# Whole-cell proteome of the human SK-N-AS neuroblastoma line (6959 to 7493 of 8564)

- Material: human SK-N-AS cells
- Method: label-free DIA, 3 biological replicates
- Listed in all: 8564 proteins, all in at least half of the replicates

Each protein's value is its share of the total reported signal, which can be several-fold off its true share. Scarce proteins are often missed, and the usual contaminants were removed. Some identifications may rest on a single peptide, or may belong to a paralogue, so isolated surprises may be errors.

MTBP: 5 ppm; FAT2: 5 ppm; PKP3: 5 ppm; MALT1: 5 ppm; NR2F2: 5 ppm; COPS9: 5 ppm; ARHGAP45: 5 ppm; LRRC8D: 5 ppm; MMP24OS: 5 ppm; MCM9: 5 ppm, detected in 2 of 3; DMAC1: 5 ppm; MIB2: 5 ppm; ANGEL2: 5 ppm; NSRP1: 5 ppm; GATAD1: 5 ppm; DAB2IP: 5 ppm; LLGL2: 5 ppm, detected in 2 of 3; SYDE1: 5 ppm; GBP4: 4.9 ppm; ANXA3: 4.9 ppm; FEM1B: 4.9 ppm; XPC: 4.9 ppm; SLC30A5: 4.9 ppm.
TSTD1: 4.9 ppm; AGA: 4.9 ppm; HIP1R: 4.9 ppm; TRMT10A: 4.9 ppm; ATP7A: 4.9 ppm; PARL: 4.9 ppm; CEP63: 4.9 ppm; TYMP: 4.9 ppm; CAMKK2: 4.9 ppm; JMY: 4.9 ppm; GANC: 4.9 ppm; RAPH1: 4.9 ppm; RAD51C: 4.9 ppm; SIX2: 4.8 ppm, detected in 2 of 3; NFRKB: 4.8 ppm; EXOG: 4.8 ppm; ACBD7: 4.8 ppm; C1GALT1C1: 4.8 ppm; ZNF16: 4.8 ppm; LDLRAD4: 4.8 ppm, detected in 2 of 3; RAB38: 4.8 ppm; GALNT4: 4.8 ppm; WWOX: 4.8 ppm.
USP38: 4.8 ppm; TM2D3: 4.8 ppm; ATXN7L3: 4.8 ppm; ESRP1: 4.8 ppm; ABI3: 4.8 ppm; TBC1D20: 4.8 ppm; ALG14: 4.8 ppm; TLCD1: 4.8 ppm; ALG6: 4.8 ppm; ZHX2: 4.8 ppm; STARD3: 4.8 ppm; DHX34: 4.8 ppm; NFATC3: 4.8 ppm; DMXL2: 4.8 ppm; TUSC1: 4.8 ppm; ZEB2: 4.8 ppm; PPP3CB: 4.8 ppm; ZDHHC17: 4.8 ppm; USP25: 4.8 ppm; TINF2: 4.8 ppm; DCAF12: 4.8 ppm; DIP2A: 4.8 ppm; CHML: 4.8 ppm.
PPP3CC: 4.8 ppm; IFT57: 4.7 ppm; ALAS1: 4.7 ppm; CHKA: 4.7 ppm; WDR19: 4.7 ppm; UBASH3B: 4.7 ppm; MOSPD1: 4.7 ppm, detected in 2 of 3; TMEM50A: 4.7 ppm; NHSL3: 4.7 ppm; CD1A: 4.7 ppm, detected in 2 of 3; DYNC2LI1: 4.7 ppm; EMSY: 4.7 ppm; ABITRAM: 4.7 ppm; DENND6A: 4.7 ppm; UGT8: 4.7 ppm; LPIN1: 4.7 ppm; ACD: 4.7 ppm; B3GNT2: 4.7 ppm; DTX3: 4.7 ppm; DOT1L: 4.7 ppm; TRIM38: 4.7 ppm; TTC3: 4.7 ppm; RGS10: 4.7 ppm.
OIP5: 4.7 ppm; CTSH: 4.7 ppm; PPP1R15B: 4.7 ppm; LIX1L: 4.7 ppm; PCSK9: 4.7 ppm, detected in 2 of 3; IFT88: 4.7 ppm; CPT1C: 4.7 ppm; ARL15: 4.7 ppm; PPP6R2: 4.7 ppm; CEP192: 4.7 ppm; TTYH3: 4.6 ppm; LZTR1: 4.6 ppm; RAI1: 4.6 ppm; GMEB2: 4.6 ppm; FASTKD1: 4.6 ppm; PASK: 4.6 ppm; LIMD1: 4.6 ppm; SLC35D2: 4.6 ppm; BST1: 4.6 ppm; SLC12A4: 4.6 ppm; TTC38: 4.6 ppm; PRKRIP1: 4.6 ppm; SLC2A6: 4.6 ppm.
DPY19L4: 4.6 ppm; BBS4: 4.6 ppm; KBTBD4: 4.6 ppm; ZNF827: 4.6 ppm; TMEM175: 4.6 ppm; DYNC1I1: 4.6 ppm, detected in 2 of 3; DNAH14: 4.6 ppm, detected in 2 of 3; ALDH5A1: 4.6 ppm; SNX30: 4.6 ppm; PRKD3: 4.6 ppm; DAZAP2: 4.6 ppm, detected in 2 of 3; MCM8: 4.6 ppm; SPAG5: 4.6 ppm; FSTL1: 4.6 ppm; SLC20A2: 4.6 ppm; ENPP1: 4.6 ppm, detected in 2 of 3; KLHDC4: 4.6 ppm; MOXD1: 4.6 ppm; WDR47: 4.6 ppm; PARP10: 4.6 ppm; STX3: 4.6 ppm; TM4SF1: 4.5 ppm; LDLRAP1: 4.5 ppm.
DLG3: 4.5 ppm; PAN3: 4.5 ppm; LHX1/LHX5: 4.5 ppm; KAT6A: 4.5 ppm; EHD3: 4.5 ppm; IRAK3: 4.5 ppm; MMP28: 4.5 ppm, detected in 2 of 3; APOL3: 4.5 ppm; E2F6: 4.5 ppm; ZNF362: 4.5 ppm; FBXW11: 4.5 ppm; IGLL1: 4.5 ppm, detected in 2 of 3; PREX1: 4.5 ppm; SDC2: 4.5 ppm; ZNF217: 4.5 ppm; SEPHS2: 4.5 ppm; MEF2A: 4.5 ppm; METAP1D: 4.5 ppm; EFNA5: 4.5 ppm; ATPAF2: 4.5 ppm; LMBR1: 4.5 ppm; BLZF1: 4.5 ppm; MGRN1: 4.5 ppm.
NUS1: 4.5 ppm; RPAIN: 4.5 ppm; HSPBAP1: 4.5 ppm; GDE1: 4.5 ppm; PRKCE: 4.5 ppm; CAMKK1: 4.5 ppm; CCNL2: 4.5 ppm; ZNF48: 4.5 ppm; CEP128: 4.5 ppm; DNAJC16: 4.5 ppm; PPP2R5B: 4.5 ppm; PHF20L1: 4.4 ppm; MSANTD2: 4.4 ppm; SAP30L: 4.4 ppm, detected in 2 of 3; PKP1: 4.4 ppm; ASB9: 4.4 ppm; MAPDA: 4.4 ppm; PIMREG: 4.4 ppm; BRINP1/BRINP3: 4.4 ppm; AGTPBP1: 4.4 ppm; ADAT1: 4.4 ppm; AP5S1: 4.4 ppm; TFPI2: 4.4 ppm.
KCTD17: 4.4 ppm; CRBN: 4.4 ppm; ADAMTS9: 4.4 ppm; PICK1: 4.4 ppm; AP5B1: 4.4 ppm; PLCG2: 4.4 ppm; SDHAF3: 4.4 ppm, detected in 2 of 3; RMI1: 4.4 ppm; TMEM120B: 4.4 ppm; ING2: 4.4 ppm; DNAJC5: 4.4 ppm; PAN2: 4.3 ppm; UVSSA: 4.3 ppm; POP5: 4.3 ppm; MIER3: 4.3 ppm; CNKSR1: 4.3 ppm; KIAA1191: 4.3 ppm; IBTK: 4.3 ppm; PLEK: 4.3 ppm; FBXW2: 4.3 ppm; TDO2: 4.3 ppm; HOXB13: 4.3 ppm, detected in 2 of 3; TUBGCP6: 4.3 ppm.
RAB3IL1: 4.3 ppm; GFRA1: 4.3 ppm; MAP4K2: 4.3 ppm; SNRNP35: 4.3 ppm; STRADA: 4.3 ppm; ARHGAP19: 4.3 ppm; NCKIPSD: 4.3 ppm; MAFK: 4.3 ppm; PSEN2: 4.3 ppm; ITGB3BP: 4.3 ppm; MAFF: 4.3 ppm; CENPK: 4.3 ppm; KRCC1: 4.3 ppm; APPBP2: 4.3 ppm; F3: 4.3 ppm; ENDOG: 4.3 ppm; SARAF: 4.3 ppm; ARRB2: 4.2 ppm; HOOK1: 4.2 ppm; FAM117A: 4.2 ppm; MED17: 4.2 ppm; CENPT: 4.2 ppm; AUTS2: 4.2 ppm.
CNOT6: 4.2 ppm; CLEC11A: 4.2 ppm; PDE5A: 4.2 ppm; MXRA8: 4.2 ppm; CEP152: 4.2 ppm; RHBDD2: 4.2 ppm; PKN3: 4.2 ppm; NOTCH3: 4.2 ppm; TRPA1: 4.2 ppm; MTHFR: 4.2 ppm; CDC25C: 4.2 ppm; TEAD2: 4.2 ppm; PLEKHO1: 4.2 ppm; RAPGEF2: 4.2 ppm; VARS2: 4.2 ppm; WDR24: 4.2 ppm; PTCD2: 4.2 ppm; TCEAL4: 4.2 ppm; FOXP1: 4.2 ppm; PLCD3: 4.2 ppm; ZKSCAN8: 4.1 ppm; ZBED1: 4.1 ppm; CALB2: 4.1 ppm.
PPCDC: 4.1 ppm; XRN1: 4.1 ppm; RFX7: 4.1 ppm; RAD54B: 4.1 ppm; L1RE1: 4.1 ppm; MED9: 4.1 ppm; NGEF: 4.1 ppm; MSRB3: 4.1 ppm; RMND5B: 4.1 ppm; P3H2: 4.1 ppm, detected in 2 of 3; DPP8: 4.1 ppm; KBTBD7: 4.1 ppm; PROSER1: 4.1 ppm; TMSB15A/TMSB15B: 4.1 ppm; CNNM4: 4.1 ppm; CAND2: 4.1 ppm; KIF16B: 4.1 ppm; C14orf119: 4.1 ppm; ARFRP1: 4.1 ppm; CISD3: 4.1 ppm; TUBE1: 4.1 ppm; CHPT1: 4.1 ppm; RAB36: 4.1 ppm.
SERINC3: 4.1 ppm; TRMT13: 4.1 ppm; BRI3: 4.1 ppm; BACH1: 4.1 ppm; PLPP6: 4.1 ppm; ACYP2: 4.1 ppm; TADA2B: 4 ppm; PRIMPOL: 4 ppm; CEP78: 4 ppm; RNF187: 4 ppm; PLEK2: 4 ppm; NADK: 4 ppm; TMCO3: 4 ppm; ICAM2: 4 ppm, detected in 2 of 3; TGIF2: 4 ppm; BRF1: 4 ppm; OGFRL1: 4 ppm; STK33: 4 ppm; CDH3: 4 ppm; NDFIP2: 4 ppm; CDC6: 4 ppm; RDH10: 4 ppm; TMEM94: 4 ppm.
BRIP1: 4 ppm; FBXO5: 4 ppm; BANP: 4 ppm; YOD1: 4 ppm; CAMKMT: 4 ppm; ZNF691: 4 ppm; CEP57L1: 4 ppm, detected in 2 of 3; GRAMD2B: 4 ppm; ADIRF: 4 ppm, detected in 2 of 3; INO80: 4 ppm; KDM4B: 3.9 ppm; SUPT20H: 3.9 ppm; PEX16: 3.9 ppm; ELL2: 3.9 ppm; GLCCI1: 3.9 ppm; BCDIN3D: 3.9 ppm; SLC39A9: 3.9 ppm; TAF9B: 3.9 ppm; CARNMT1: 3.9 ppm; MYO1D: 3.9 ppm; B4GALT3: 3.9 ppm; PHAF1: 3.9 ppm; MT-CO3: 3.9 ppm.
ANAPC15: 3.9 ppm; NCR3LG1: 3.9 ppm; PFKFB2: 3.9 ppm; SEC61A2: 3.9 ppm; IFT46: 3.9 ppm; KDM8: 3.9 ppm; SEMA3C: 3.9 ppm; UBE3D: 3.9 ppm; RC3H1: 3.9 ppm; WDR35: 3.9 ppm; RGS19: 3.9 ppm; GKAP1: 3.9 ppm; SREK1IP1: 3.9 ppm; PRDM2: 3.9 ppm; TRDMT1: 3.9 ppm; RIPK2: 3.9 ppm; KAT5: 3.9 ppm; SGCE: 3.8 ppm; RCOR2: 3.8 ppm; AP4S1: 3.8 ppm; ICMT: 3.8 ppm; AMZ2: 3.8 ppm; PMS1: 3.8 ppm.
ERO1B: 3.8 ppm; BTBD1: 3.8 ppm; ANKRD20A1: 3.8 ppm; INPP5F: 3.8 ppm; CEP20: 3.8 ppm; PKNOX1: 3.8 ppm; PSRC1: 3.8 ppm; ADA2: 3.8 ppm; CDCA7L: 3.8 ppm, detected in 2 of 3; SLC16A7: 3.8 ppm; NCOA2: 3.8 ppm; TRNAU1AP: 3.8 ppm; SNX16: 3.8 ppm; KDM2B: 3.8 ppm; FASTKD3: 3.8 ppm; DENND1A: 3.8 ppm; TEAD4: 3.8 ppm; GATA2: 3.8 ppm; HACD1: 3.8 ppm; GEN1: 3.8 ppm; IFT20: 3.8 ppm; FLI1: 3.8 ppm; SPRTN: 3.8 ppm.
SS18L1: 3.8 ppm; MAPKAPK3: 3.8 ppm; SEC14L1: 3.8 ppm; ATP9A: 3.7 ppm; CHST12: 3.7 ppm; EVA1B: 3.7 ppm; ERICH1: 3.7 ppm; UTRN: 3.7 ppm; SIK2: 3.7 ppm; PLEKHG3: 3.7 ppm; OSBPL10: 3.7 ppm; DGCR6/DGCR6L: 3.7 ppm; ZNF280D: 3.7 ppm; GARRE1: 3.7 ppm; EIF1B: 3.7 ppm; SNAPC1: 3.7 ppm; SMIM26: 3.7 ppm; JAG1: 3.7 ppm; AK4: 3.7 ppm; RSPRY1: 3.7 ppm; TNS3: 3.7 ppm; RASA2: 3.7 ppm; POLI: 3.7 ppm.
UBR3: 3.7 ppm; SECISBP2: 3.7 ppm; CEBPB: 3.7 ppm; PARVA: 3.7 ppm, detected in 2 of 3; USP46: 3.7 ppm; S100A9: 3.7 ppm; PPP1R14A: 3.7 ppm; PANK3: 3.7 ppm; TCEA3: 3.7 ppm; BICD1: 3.7 ppm; KIF7: 3.7 ppm; CCDC28B: 3.7 ppm; WDR76: 3.7 ppm; FAAP100: 3.7 ppm; TFAP2A: 3.7 ppm; ABL1: 3.7 ppm; CASZ1: 3.7 ppm, detected in 2 of 3; CPE: 3.7 ppm; CPAP: 3.6 ppm; DFFB: 3.6 ppm, detected in 2 of 3; FBXO44: 3.6 ppm; UBOX5: 3.6 ppm; CMIP: 3.6 ppm.
ZNF146: 3.6 ppm; KLHL11: 3.6 ppm; FRMD3: 3.6 ppm; ALG10/ALG10B: 3.6 ppm; PPP2R3A: 3.6 ppm; SH3TC1: 3.6 ppm; ZFYVE27: 3.6 ppm; TBC1D1: 3.6 ppm; FBXO42: 3.6 ppm; TXNL4B: 3.6 ppm; FAM117B: 3.6 ppm; KXD1: 3.6 ppm, detected in 2 of 3; GLI2: 3.6 ppm; PHF20: 3.6 ppm; TOPORS: 3.6 ppm; KCTD7: 3.6 ppm; SLIT2: 3.6 ppm; METTL21A: 3.6 ppm; NCOA4: 3.6 ppm; GNA12: 3.6 ppm; SCAI: 3.6 ppm; NAA16: 3.6 ppm; TRAF3IP1: 3.6 ppm.
AMOT: 3.6 ppm; DIS3L: 3.6 ppm; AP1M2: 3.6 ppm; ZNF655: 3.6 ppm; ZKSCAN4/ZKSCAN3: 3.6 ppm; DENND4C: 3.6 ppm; TANC2: 3.6 ppm; RNF146: 3.6 ppm; INPP5K: 3.6 ppm; EXO1: 3.6 ppm; ITGAL: 3.6 ppm; EPM2AIP1: 3.6 ppm; ARHGAP26: 3.6 ppm; BORCS6: 3.6 ppm; ANKRD27: 3.5 ppm; HEBP2: 3.5 ppm; ARL5B: 3.5 ppm; KDM5A: 3.5 ppm; TRIM16: 3.5 ppm; ICE1: 3.5 ppm; PUSL1: 3.5 ppm, detected in 2 of 3; TBX18: 3.5 ppm; RAB3A: 3.5 ppm.
TTC8: 3.5 ppm; GPR180: 3.5 ppm; TCEAL1: 3.5 ppm; FLCN: 3.5 ppm; SLC12A6: 3.5 ppm; IL17RA: 3.5 ppm; RBM18: 3.5 ppm; GPBP1L1: 3.5 ppm; GPR89A/GPR89B: 3.5 ppm; CINP: 3.5 ppm; KSR1: 3.5 ppm; THEM4: 3.5 ppm; SHPRH: 3.5 ppm; TTC31: 3.5 ppm; ARL4C: 3.5 ppm; ZNF174: 3.5 ppm; MDM4: 3.5 ppm; DPYD: 3.5 ppm; MCC: 3.5 ppm; SLC6A6: 3.5 ppm; TMCO6: 3.5 ppm; INPP4B: 3.5 ppm; C6orf136: 3.5 ppm.
VPS13B: 3.5 ppm; CDC42EP1: 3.5 ppm; BRCA2: 3.5 ppm; FAM161A: 3.5 ppm; ADAMTS4: 3.4 ppm; KCNAB2: 3.4 ppm; DHRS7B: 3.4 ppm; PRKAG2: 3.4 ppm; DCAF6: 3.4 ppm; OXNAD1: 3.4 ppm, detected in 2 of 3; ASH1L: 3.4 ppm; RNF115: 3.4 ppm; TIFA: 3.4 ppm; TBC1D25: 3.4 ppm; PPP1R37: 3.4 ppm; ZNF131: 3.4 ppm; PORCN: 3.4 ppm; TGFBRAP1: 3.4 ppm; SPOP: 3.4 ppm; ARID5B: 3.4 ppm; ZNF618: 3.4 ppm; ZZEF1: 3.4 ppm; GRK6: 3.4 ppm.
LENG9: 3.4 ppm; TEDC1: 3.4 ppm, detected in 2 of 3; SOX9/SOX10/SOX8: 3.4 ppm; CHCHD10: 3.4 ppm; ACVR1: 3.4 ppm; SLC41A3: 3.4 ppm; KAZN: 3.4 ppm; RNF141: 3.4 ppm; KAT2A: 3.4 ppm; ANKH: 3.4 ppm; SLC25A51: 3.4 ppm; RAD9A: 3.4 ppm; BRSK2: 3.4 ppm; F11R: 3.4 ppm, detected in 2 of 3; S100PBP: 3.4 ppm; FGFR1OP2: 3.4 ppm; TENT2: 3.4 ppm; LEPROT: 3.4 ppm; TEAD3: 3.3 ppm; FHIP1B: 3.3 ppm; CENPU: 3.3 ppm; ZNF22: 3.3 ppm; FUCA1: 3.3 ppm.
PPM1E: 3.3 ppm; PTPRA: 3.3 ppm; DCLRE1B: 3.3 ppm; TICRR: 3.3 ppm; PPP1R3F: 3.3 ppm; ANO1: 3.3 ppm.